Title: Ribonuclease Z, mitochondrial (RNaseZ), Drosophila melanogaster

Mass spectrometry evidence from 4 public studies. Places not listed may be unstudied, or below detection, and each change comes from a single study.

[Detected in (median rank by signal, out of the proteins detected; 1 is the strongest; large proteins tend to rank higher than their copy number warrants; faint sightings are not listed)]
* S2R+ cells	#1300 of 4200 (1 study)
* preblastoderm embryo extract	#1600 of 2500 (1 study)

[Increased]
* RpS3 heterozygous mutant vs wild type — wing imaginal discs of third-instar larvae of Drosophila melanogaster — 1.5-fold (n=3)

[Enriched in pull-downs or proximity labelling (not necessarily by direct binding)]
* detour:GFP pull-down vs GFP alone — anti-GFP pull-downs from Drosophila S2 cells vs anti-GFP pull-downs from Drosophila S2 cells expressing GFP — quantified only in detour:GFP (n=3)